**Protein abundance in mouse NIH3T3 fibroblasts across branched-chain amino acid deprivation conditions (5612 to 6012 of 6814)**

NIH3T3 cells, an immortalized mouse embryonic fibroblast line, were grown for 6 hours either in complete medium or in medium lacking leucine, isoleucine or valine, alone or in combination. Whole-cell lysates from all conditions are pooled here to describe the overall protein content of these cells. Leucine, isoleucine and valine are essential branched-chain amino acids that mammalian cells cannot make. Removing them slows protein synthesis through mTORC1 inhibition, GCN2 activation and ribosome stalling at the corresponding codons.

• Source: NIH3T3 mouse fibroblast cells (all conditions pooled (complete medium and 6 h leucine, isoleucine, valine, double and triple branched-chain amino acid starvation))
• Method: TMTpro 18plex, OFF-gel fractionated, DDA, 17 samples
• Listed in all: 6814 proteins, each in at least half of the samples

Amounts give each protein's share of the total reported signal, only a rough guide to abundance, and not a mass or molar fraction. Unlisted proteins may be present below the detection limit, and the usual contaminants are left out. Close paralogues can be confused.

gene,name,amount (ppm)
Cmtm7,CKLF-like MARVEL transmembrane domain-containing protein 7,4.8
Usp28,Ubiquitin carboxyl-terminal hydrolase 28,4.8
Cyp2d22,Cytochrome P450,4.8
Mmaa,"Methylmalonic aciduria type A homolog, mitochondrial",4.8
Dhrs9,Dehydrogenase/reductase SDR family member 9,4.8
Vma22,Vacuolar ATPase assembly protein VMA22,4.8
Ttc19,"Tetratricopeptide repeat protein 19, mitochondrial",4.8
Antxr1,Anthrax toxin receptor 1,4.8
Usp42,Ubiquitin carboxyl-terminal hydrolase 42,4.8
Kalrn,Kalirin,4.8
Sirt6,NAD-dependent protein deacylase sirtuin-6,4.8
Jag1,Protein jagged-1,4.8
Armc5,Armadillo repeat-containing protein 5,4.8
Dnah8,Dynein axonemal heavy chain 8,4.8
Zfp68,KRAB-containing zinc-finger protein KRAZ2,4.8
Mtmr3,Phosphatidylinositol-3-phosphate phosphatase,4.8
Fam3a,Protein FAM3A,4.8
Abca5,Cholesterol transporter ABCA5,4.8
Gcfc2,Intron Large complex component GCFC2,4.8
Dnah2,Dynein axonemal heavy chain 2,4.8
Rnpc3,RNA-binding region-containing protein 3,4.8
Psmg4,Proteasome assembly chaperone 4,4.8
Ric1,Guanine nucleotide exchange factor subunit RIC1,4.8
Rnf31,E3 ubiquitin-protein ligase RNF31,4.8
Zc3h7b,Zinc finger CCCH type-containing 7B,4.7
Ngrn,Neugrin,4.7
Ric8b,Chaperone Ric-8B,4.7
Trim24,Transcription intermediary factor 1-alpha,4.7
Zcchc4,rRNA N(6)-adenosine-methyltransferase ZCCHC4,4.7
Letmd1,LETM1 domain-containing protein 1,4.7
Sptbn4,Spectrin beta chain,4.7
Nagk,N-acetyl-D-glucosamine kinase,4.7
Zfp740,Zinc finger protein 740,4.7
Pdf,"Peptide deformylase, mitochondrial",4.7
Egln1,Egl nine homolog 1,4.7
Sema5a,Semaphorin-5A,4.7
Pdrg1,p53 and DNA damage-regulated protein 1,4.7
Nsl1,Kinetochore-associated protein NSL1 homolog,4.7
Mif4gd,MIF4G domain-containing protein,4.7
Cdc42ep2,Cdc42 effector protein 2,4.7
Urm1,Ubiquitin-related modifier 1,4.6
Mtmr1,Phosphatidylinositol-3-phosphate phosphatase MTMR1,4.6
Pank2,"Pantothenate kinase 2, mitochondrial",4.6
Cars2,"Probable cysteine--tRNA ligase, mitochondrial",4.6
Ice1,Little elongation complex subunit 1,4.6
Peg3,Paternally-expressed gene 3 protein,4.6
Zfp280d,Zinc finger protein 280D,4.6
Efemp1,EGF-containing fibulin-like extracellular matrix protein 1,4.6
Gfap,Glial fibrillary acidic protein,4.6
Acss2,propionate--CoA ligase,4.6
Gga3,ADP-ribosylation factor-binding protein GGA3,4.6
Fyttd1,UAP56-interacting factor,4.6
D630045J12Rik,RIKEN cDNA D630045J12 gene,4.6
Dmxl1,DmX-like protein 1,4.6
Tmem134,Transmembrane protein 134,4.6
Nufip1,FMR1-interacting protein NUFIP1,4.6
As3mt,Arsenite methyltransferase,4.6
Casp12,Caspase-12,4.6
Ankle1,Ankyrin repeat and LEM domain-containing protein 1,4.6
Tbc1d2b,TBC1 domain family member 2B,4.6
Pex26,Peroxisome assembly protein 26,4.6
Gls2,"Glutaminase liver isoform, mitochondrial",4.6
Klf4,Krueppel-like factor 4,4.6
Emb,Embigin,4.6
Appl2,DCC-interacting protein 13-beta,4.6
Rtf2,Replication termination factor 2,4.6
Abhd16a,Phosphatidylserine lipase ABHD16A,4.5
Zfyve27,Protrudin,4.5
Gpr149,Probable G-protein coupled receptor 149,4.5
Arhgef11,Rho guanine nucleotide exchange factor (GEF) 11,4.5
Mtmr9,Myotubularin-related protein 9,4.5
Tmem37,Voltage-dependent calcium channel gamma-like subunit,4.5
Mcph1,Microcephalin,4.5
Scap,Sterol regulatory element-binding protein cleavage-activating protein,4.5
Mylk,"Myosin light chain kinase, smooth muscle",4.5
Med11,Mediator of RNA polymerase II transcription subunit 11,4.4
Cep290,Centrosomal protein of 290 kDa,4.4
Tsc2,Tuberin,4.4
Mms22l,Protein MMS22-like,4.4
Mad2l1bp,MAD2L1-binding protein,4.4
Crim1,Cysteine-rich motor neuron 1 protein,4.4
Mettl8,"tRNA N(3)-cytidine methyltransferase METTL8, mitochondrial",4.4
Meak7,MTOR-associated protein MEAK7,4.4
Rad54b,DNA repair and recombination protein RAD54B,4.4
Pla2g15,Lysosomal phospholipase A and acyltransferase,4.4
Map2k5,Dual specificity mitogen-activated protein kinase kinase 5,4.4
Ireb2,Iron-responsive element-binding protein 2,4.4
Yif1b,Protein YIF1,4.4
Leng1,Leukocyte receptor cluster member 1 homolog,4.4
Slc39a13,Zinc transporter ZIP13,4.4
Znf48,Zinc finger protein 48,4.4
Phkb,Phosphorylase b kinase regulatory subunit beta,4.4
Elp6,Elongator complex protein 6,4.4
Arid4a,AT-rich interactive domain-containing protein 4A,4.4
Ubr3,E3 ubiquitin-protein ligase UBR3,4.4
Mettl5,rRNA N(6)-adenosine-methyltransferase METTL5,4.4
Tnfrsf1a,Tumor necrosis factor receptor superfamily member 1A,4.3
Eya3,Eyes absent homolog,4.3
Edem2,ER degradation-enhancing alpha-mannosidase-like protein 2,4.3
Tnrc6a,Trinucleotide repeat-containing gene 6A protein,4.3
Epn1,Epsin-1,4.3
Rps6kc1,Ribosomal protein S6 kinase delta-1,4.3
Dcaf5,DDB1- and CUL4-associated factor 5,4.3
Rbm48,RNA-binding protein 48,4.3
Bcar3,Breast cancer anti-estrogen resistance protein 3 homolog,4.3
Rab2b,Ras-related protein Rab-2B,4.3
Afg1l,AFG1-like ATPase,4.3
Sass6,Spindle assembly abnormal protein 6 homolog,4.3
Wdr83,WD repeat domain-containing protein 83,4.3
Wdr54,WD repeat-containing protein 54,4.3
Myl12b,Myosin regulatory light chain 12B,4.3
Ldb1,LIM domain-binding protein 1,4.2
Dpy19l4,Probable C-mannosyltransferase DPY19L4,4.2
Pcdh18,Protocadherin 18,4.2
Znf516,Zinc finger protein 516,4.2
Ndufa3,NADH dehydrogenase [ubiquinone] 1 alpha subcomplex subunit 3,4.2
Ammecr1,Nuclear protein AMMECR1,4.2
Ercc3,General transcription and DNA repair factor IIH helicase/translocase subunit XPB,4.2
Antxr2,Anthrax toxin receptor 2,4.2
Slc12a6,Solute carrier family 12 member 6,4.2
Epb41l4a,Band 4.1-like protein 4A,4.2
Slc22a23,Solute carrier family 22 member 23,4.2
Frmd5,FERM domain-containing protein 5,4.2
Zfp292,Zinc finger protein 292,4.2
Chid1,Chitinase domain-containing protein 1,4.2
Rabl2,Rab-like protein 2A,4.2
Fmn2,Formin-2,4.2
Efemp2,EGF-containing fibulin-like extracellular matrix protein 2,4.2
Recql4,DNA helicase,4.2
Pld2,Phospholipase D2,4.2
Arrb2,"Arrestin, beta 2",4.2
Pex2,Peroxin-2,4.2
Tnrc6c,Trinucleotide repeat-containing gene 6C protein,4.2
Rpgrip1,X-linked retinitis pigmentosa GTPase regulator-interacting protein 1,4.2
Chst11,Carbohydrate sulfotransferase 11,4.2
Ahcyl2,Putative adenosylhomocysteinase 3,4.2
Pafah2,"Platelet-activating factor acetylhydrolase 2, cytoplasmic",4.2
Ctnnal1,Alpha-catulin,4.2
Taf1,Transcription initiation factor TFIID subunit,4.1
Abhd4,(Lyso)-N-acylphosphatidylethanolamine lipase,4.1
Shf,SH2 domain-containing adapter protein F,4.1
Glipr2,Golgi-associated plant pathogenesis-related protein 1,4.1
Arhgap18,Rho GTPase-activating protein 18,4.1
Top3a,DNA topoisomerase 3-alpha,4.1
Ppip5k1,Inositol hexakisphosphate and diphosphoinositol-pentakisphosphate kinase 1,4.1
Pcdhgb1,Protocadherin gamma B1,4.1
Nfkbia,NF-kappa-B inhibitor alpha,4.1
Myo9a,Unconventional myosin-IXa,4.1
Agpat1,1-acyl-sn-glycerol-3-phosphate acyltransferase alpha,4.1
Dna2,DNA replication ATP-dependent helicase/nuclease DNA2,4.1
Peli2,E3 ubiquitin-protein ligase pellino homolog,4.1
Dock6,Dedicator of cytokinesis protein 6,4.1
Arhgef5,Rho guanine nucleotide exchange factor 5,4.1
Ephb4,receptor protein-tyrosine kinase,4.1
Rab8b,Ras-related protein Rab-8B,4.1
Sema7a,Semaphorin-7A,4.1
Evi2a,Protein EVI2A,4.1
Thap12,52 kDa repressor of the inhibitor of the protein kinase,4.1
Gm10439,Predicted gene 10439,4.1
Zfp979,Zinc finger protein 979,4.1
Aspa,Aspartoacylase,4.1
Arl4c,ADP-ribosylation factor-like protein 4C,4.1
Nrg1,"Pro-neuregulin-1, membrane-bound isoform",4.1
Kdm1b,Lysine-specific histone demethylase 1B,4
Rassf5,Ras association domain-containing protein 5,4
Tnfaip1,BTB/POZ domain-containing adapter for CUL3-mediated RhoA degradation protein 2,4
Coq4,"Ubiquinone biosynthesis protein COQ4 homolog, mitochondrial",4
Scarf2,Scavenger receptor class F member 2,4
6430548M08Rik,RIKEN cDNA 6430548M08 gene,4
Atp13a3,Polyamine-transporting ATPase 13A3,4
Smyd3,Histone-lysine N-methyltransferase SMYD3,4
Ifi211,Interferon-activable protein 211,4
Zdhhc5,Palmitoyltransferase ZDHHC5,4
Cnksr1,Connector enhancer of kinase suppressor of Ras 1,4
Commd5,COMM domain-containing protein 5,4
Junb,Transcription factor JunB,4
Appbp2,Amyloid protein-binding protein 2,4
Trim65,E3 ubiquitin-protein ligase TRIM65,4
Vps37c,Vacuolar protein sorting-associated protein 37C,4
Eef2kmt,Protein-lysine N-methyltransferase EEF2KMT,4
Gm973,Predicted gene 973,4
Arl2bp,ADP-ribosylation factor-like protein 2-binding protein,4
Ankrd27,Ankyrin repeat domain-containing protein 27,4
Dpp7,Dipeptidyl peptidase 2,4
Znf771,Zinc finger protein 771,3.9
Slc25a31,ADP/ATP translocase 4,3.9
Lamtor5,Ragulator complex protein LAMTOR5,3.9
Tapbp,Tapasin,3.9
Smad7,Mothers against decapentaplegic homolog 7,3.9
Rnf113a2,Ring finger protein 113A2,3.9
Lrch4,Leucine-rich repeat and calponin homology domain-containing protein 4,3.9
Skp2,S-phase kinase-associated protein 2,3.9
Rnf115,E3 ubiquitin-protein ligase RNF115,3.9
Chpf,Chondroitin sulfate synthase 2,3.9
Gnb1l,Guanine nucleotide-binding protein subunit beta-like protein 1,3.9
Gusb,Beta-glucuronidase,3.9
Taf8,Transcription initiation factor TFIID subunit 8,3.9
Tspyl1,Testis-specific Y-encoded-like protein 1,3.9
Nrcam,Neuronal cell adhesion molecule,3.9
Pam,Peptidyl-glycine alpha-amidating monooxygenase,3.9
Mycbp2,E3 ubiquitin-protein ligase MYCBP2,3.9
Mief1,Mitochondrial dynamics protein MID51,3.9
Firrm,FIGNL1-interacting regulator of recombination and mitosis,3.9
Hcfc2,Host cell factor 2,3.9
Ssh1,Protein phosphatase Slingshot homolog 1,3.9
Znf512,Zinc finger protein 512,3.9
Coq10b,"Coenzyme Q-binding protein COQ10 homolog B, mitochondrial",3.9
Coro7,Coronin-7,3.8
Kctd15,BTB/POZ domain-containing protein KCTD15,3.8
Pex16,Peroxisomal membrane protein PEX16,3.8
Smg5,Nonsense-mediated mRNA decay factor SMG5,3.8
Foxp4,Forkhead box protein P4,3.8
Gjc1,Gap junction gamma-1 protein,3.8
Unk,RING finger protein unkempt homolog,3.8
Rnaseh2c,Ribonuclease H2 subunit C,3.8
Armcx2,Armadillo repeat-containing X-linked protein 2,3.8
Rbm38,RNA-binding protein 38,3.8
Pkd2,Polycystin-2,3.8
Zfp407,Zinc finger protein 407,3.8
Mmab,Corrinoid adenosyltransferase MMAB,3.8
Gsdmd,Gasdermin-D,3.8
Rad54l,DNA repair and recombination protein RAD54-like,3.8
Wdr91,WD repeat-containing protein 91,3.8
Map4k3,Mitogen-activated protein kinase kinase kinase kinase 3,3.8
Stau2,Double-stranded RNA-binding protein Staufen homolog 2,3.8
Gan,Gigaxonin,3.8
Szt2,KICSTOR complex protein SZT2,3.8
Kdm5c,Lysine-specific demethylase 5C,3.8
Wee2,Wee1-like protein kinase 2,3.8
Med25,Mediator of RNA polymerase II transcription subunit 25,3.7
Eef1akmt4,EEF1A lysine methyltransferase 4,3.7
Akt2,RAC-beta serine/threonine-protein kinase,3.7
Uckl1,Uridine-cytidine kinase-like 1,3.7
Arnt,Aryl hydrocarbon receptor nuclear translocator,3.7
Chchd6,MICOS complex subunit Mic25,3.7
Pcnx3,Pecanex-like protein 3,3.7
Dip2c,Disco-interacting protein 2 homolog C,3.7
Dcun1d3,DCN1-like protein,3.7
Abi2,Abl interactor 2,3.7
Lims2,LIM and senescent cell antigen-like-containing domain protein 2,3.7
Fhip1a,FHF complex subunit HOOK-interacting protein 1A,3.7
Hikeshi,Protein Hikeshi,3.7
Mettl17,"Methyltransferase-like protein 17, mitochondrial",3.7
Rev3l,DNA polymerase zeta catalytic subunit,3.6
Nrbp2,Nuclear receptor-binding protein 2,3.6
Jund,Transcription factor JunD,3.6
Dot1l,"Histone-lysine N-methyltransferase, H3 lysine-79 specific",3.6
Vps39,Vam6/Vps39-like protein,3.6
Enpp4,Bis(5'-adenosyl)-triphosphatase enpp4,3.6
Prr12,Proline-rich protein 12,3.6
Wdr7,WD repeat-containing protein 7,3.6
Cdr2,Cerebellar degeneration-related protein 2,3.6
Atp10a,Phospholipid-transporting ATPase VA,3.6
Nars2,Asparaginyl-tRNA synthetase,3.6
Pip4p1,"Phosphatidylinositol-4,5-bisphosphate 4-phosphatase",3.6
Pdha2,"Pyruvate dehydrogenase E1 component subunit alpha, testis-specific form, mitochondrial",3.6
Zfp646,Zinc finger protein 646,3.6
Cyp4f16,Cytochrome P450 CYP4F16,3.6
Atm,Serine-protein kinase ATM,3.6
Polr3e,DNA-directed RNA polymerase III subunit RPC5,3.6
Rnf10,E3 ubiquitin-protein ligase RNF10,3.6
Tnip1,TNFAIP3-interacting protein 1,3.6
Tdp1,Tyrosyl-DNA phosphodiesterase 1,3.6
Marchf6,E3 ubiquitin-protein ligase MARCHF6,3.6
Fam117b,Protein FAM117B,3.6
Hectd3,E3 ubiquitin-protein ligase HECTD3,3.6
Trappc1,Trafficking protein particle complex subunit 1,3.6
Nrap,Nebulin-related-anchoring protein,3.6
Med17,Mediator of RNA polymerase II transcription subunit 17,3.5
Asrgl1,Isoaspartyl peptidase/L-asparaginase,3.5
Cln5,Bis(monoacylglycero)phosphate synthase CLN5,3.5
Zc2hc1a,Zinc finger C2HC domain-containing protein 1A,3.5
Mtif2,"Translation initiation factor IF-2, mitochondrial",3.5
Zbtb1,Zinc finger and BTB domain-containing protein 1,3.5
Ap3s2,AP-3 complex subunit sigma-2,3.5
Nnmt,Nicotinamide N-methyltransferase,3.5
Fbxl8,F-box/LRR-repeat protein 8,3.5
Fancb,Fanconi anemia group B protein homolog,3.5
Tysnd1,Peroxisomal leader peptide-processing protease,3.5
Serpinb9e,NK26,3.5
Csnk1g2,Casein kinase I isoform gamma-2,3.5
Avl9,Late secretory pathway protein AVL9 homolog,3.5
Rlf,Rearranged L-myc fusion sequence,3.5
Tmem201,Transmembrane protein 201,3.5
Vdr,Vitamin D3 receptor,3.5
Stx6,Syntaxin-6,3.5
Pctp,Phosphatidylcholine transfer protein,3.5
Zcchc24,Zinc finger CCHC domain-containing protein 24,3.5
Polr2m,DNA-directed RNA polymerase II subunit GRINL1A,3.5
Gpr89,Golgi pH regulator,3.5
Pan3,PAN2-PAN3 deadenylation complex subunit Pan3,3.5
Dolpp1,Dolichyldiphosphatase,3.5
Rhod,Rho-related GTP-binding protein RhoD,3.5
Slc5a6,Sodium-dependent multivitamin transporter,3.4
Ero1b,ERO1-like protein beta,3.4
Il16,Pro-interleukin-16,3.4
Bnc2,Zinc finger protein basonuclin-2,3.4
Qpctl,Glutaminyl-peptide cyclotransferase-like protein,3.4
mt-Nd2,NADH-ubiquinone oxidoreductase chain 2,3.4
Amot,Angiomotin,3.4
Zbtb20,Zinc finger and BTB domain-containing protein 20,3.4
Sbf2,Myotubularin-related protein 13,3.4
Atrnl1,Attractin-like protein 1,3.4
Pfkfb3,"6-phosphofructo-2-kinase/fructose-2, 6-biphosphatase 3 splice variant 2",3.4
Polr3f,DNA-directed RNA polymerase III subunit RPC6,3.4
Mbtd1,MBT domain-containing protein 1,3.4
Rere,Arginine-glutamic acid dipeptide repeats protein,3.4
Lrrc58,Leucine-rich repeat-containing protein 58,3.4
Lama2,Laminin subunit alpha-2,3.4
Pias4,E3 SUMO-protein ligase PIAS4,3.4
Ggh,Gamma-glutamyl hydrolase,3.4
Cnnm4,Metal transporter CNNM4,3.4
Ntpcr,Cancer-related nucleoside-triphosphatase homolog,3.4
Nr2c1,Nuclear receptor subfamily 2 group C member 1,3.4
Rps28,40S ribosomal protein S28,3.4
Dpf3,Zinc finger protein DPF3,3.4
Arhgap11a,Rho GTPase-activating protein 11A,3.4
Tbc1d25,TBC1 domain family member 25,3.3
Ago1,Protein argonaute-1,3.3
Znf668,Zinc finger protein 668,3.3
Disp1,Protein dispatched homolog 1,3.3
Psrc1,Proline/serine-rich coiled-coil protein 1,3.3
Phf19,PHD finger protein 19,3.3
Gchfr,GTP cyclohydrolase 1 feedback regulatory protein,3.3
Enah,Protein enabled homolog,3.3
Eef1a2,Elongation factor 1-alpha 2,3.3
Cdc42ep3,Cdc42 effector protein 3,3.3
Shroom4,Protein Shroom4,3.3
Cyth2,Cytohesin-2,3.3
Timmdc1,"Complex I assembly factor TIMMDC1, mitochondrial",3.3
Polg,DNA polymerase subunit gamma-1,3.3
Trappc6a,Trafficking protein particle complex subunit 6A,3.3
Thumpd2,THUMP domain-containing protein 2,3.3
Get1,Guided entry of tail-anchored proteins factor 1,3.3
Mef2d,Myocyte-specific enhancer factor 2D,3.3
Ndufb4,NADH dehydrogenase [ubiquinone] 1 beta subcomplex subunit 4,3.3
Ice2,Little elongation complex subunit 2,3.3
Trim58,E3 ubiquitin-protein ligase TRIM58,3.3
Pus3,tRNA pseudouridine(38/39) synthase,3.3
Scai,Protein SCAI,3.3
Gtpbp8,GTP-binding protein 8,3.3
Wdr19,WD repeat-containing protein 19,3.3
Myo18b,Myosin XVIIIb,3.3
Klhl7,Kelch-like protein 7,3.2
Trex1,Three-prime repair exonuclease 1,3.2
Cracr2a,EF-hand calcium-binding domain-containing protein 4B,3.2
Mettl9,Protein-L-histidine N-pros-methyltransferase,3.2
Pptc7,Protein phosphatase PTC7 homolog,3.2
Pja2,E3 ubiquitin-protein ligase Praja-2,3.2
Cp,Ceruloplasmin,3.2
4932415D10Rik,RIKEN cDNA 4932415D10 gene,3.2
Fchsd2,F-BAR and double SH3 domains protein 2,3.2
Auh,"Methylglutaconyl-CoA hydratase, mitochondrial",3.2
Dennd4a,DENN/MADD domain-containing 4A,3.2
Rps6ka6,Ribosomal protein S6 kinase alpha-6,3.2
Plxna2,Plexin-A2,3.2
Rilpl1,RILP-like protein 1,3.2
Enkd1,Enkurin domain-containing protein 1,3.2
Brpf3,Bromodomain and PHD finger-containing protein 3,3.2
Slc38a7,Putative sodium-coupled neutral amino acid transporter 7,3.2
Adck5,Uncharacterized aarF domain-containing protein kinase 5,3.2
Sema4c,Semaphorin-4C,3.2
Mvb12b,Multivesicular body subunit 12B,3.2
Fancl,E3 ubiquitin-protein ligase FANCL,3.2
Fhdc1,FH2 domain-containing protein 1,3.2
Adck1,AarF domain-containing protein kinase 1,3.2
Zeb1,Zinc finger E-box-binding homeobox 1,3.2
Plekhf1,Pleckstrin homology domain-containing family F member 1,3.2
Mrgprf,Mas-related G-protein coupled receptor member F,3.2
Ftsj1,tRNA (cytidine(32)/guanosine(34)-2'-O)-methyltransferase,3.2
Clk1,Dual specificity protein kinase CLK1,3.2
Cnst,Consortin,3.1
Zfand6,AN1-type zinc finger protein 6,3.1
Tasor2,Protein TASOR 2,3.1
Tfap2a,Transcription factor AP-2-alpha,3.1
Ints14,Integrator complex subunit 14,3.1
Fgd4,"FYVE, RhoGEF and PH domain-containing protein 4",3.1
Trip12,E3 ubiquitin-protein ligase,3.1
Rps6kb2,non-specific serine/threonine protein kinase,3.1
Myorg,Myogenesis-regulating glycosidase,3.1
Sav1,Protein salvador homolog 1,3.1
Abhd10,"Palmitoyl-protein thioesterase ABHD10, mitochondrial",3.1
Q8K207,Uncharacterized protein C1orf21 homolog,3.1
Itpk1,Inositol-tetrakisphosphate 1-kinase,3.1
Card10,Caspase recruitment domain-containing protein 10,3.1
Gdpd1,Lysophospholipase D GDPD1,3.1
Naa38,"N-alpha-acetyltransferase 38, NatC auxiliary subunit",3.1
Adam15,Disintegrin and metalloproteinase domain-containing protein 15,3.1
Brat1,BRCA1-associated ATM activator 1,3.1
Kcnh5,Voltage-gated delayed rectifier potassium channel KCNH5,3.1
Dipk2a,Divergent protein kinase domain 2A,3.1
Ei24,Etoposide-induced protein 2.4,3.1
Fcf1,rRNA-processing protein FCF1 homolog,3.1
Zbtb14,Zinc finger and BTB domain-containing protein 14,3.1
Antkmt,Adenine nucleotide translocase lysine N-methyltransferase,3
Rhoj,Rho-related GTP-binding protein RhoJ,3
Dxo,Decapping nuclease,3
Tcf3,Transcription factor E2-alpha,3
Opa3,Optic atrophy 3 protein homolog,3
Galc,Galactocerebrosidase,3
Vwa3a,von Willebrand factor A domain-containing protein 3A,3